**Ixodes ricinus A0A131XP47, putative catalase pediculus us corporis catalase**

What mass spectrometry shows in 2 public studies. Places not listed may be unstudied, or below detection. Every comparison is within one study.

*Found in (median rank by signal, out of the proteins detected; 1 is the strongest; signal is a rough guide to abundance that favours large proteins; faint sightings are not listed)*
- midgut: rank 51 of 740 (2 studies, 25 to 77)

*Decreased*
- midgut of adult female Ixodes ricinus ticks | 1 day of feeding vs unfed | 1.7x (n=3)
- midgut of adult female Ixodes ricinus ticks | 3 days of feeding vs unfed | 9.6x (n=3)
- midgut of adult female Ixodes ricinus ticks | 5 days of feeding vs unfed | 6.2x (n=3)
- midgut of adult female Ixodes ricinus ticks | 4 days after detachment vs unfed | 3x (n=3)
- midgut of adult female Ixodes ricinus ticks | 6 days after detachment vs unfed | 3.9x (n=3)